Title: Uricase (LOC123444818), Hordeum vulgare

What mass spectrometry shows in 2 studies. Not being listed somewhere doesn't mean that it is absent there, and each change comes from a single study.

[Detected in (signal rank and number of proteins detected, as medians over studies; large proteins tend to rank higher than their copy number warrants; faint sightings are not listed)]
* root — #600 of 1900 (1 study)
* shoot — #1000 of 1800 (1 study)
* root tip — #2500 of 3900 (1 study)

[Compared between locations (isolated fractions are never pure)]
* Hordeum vulgare | shoot vs root, untreated | 1.6× lower (n=3)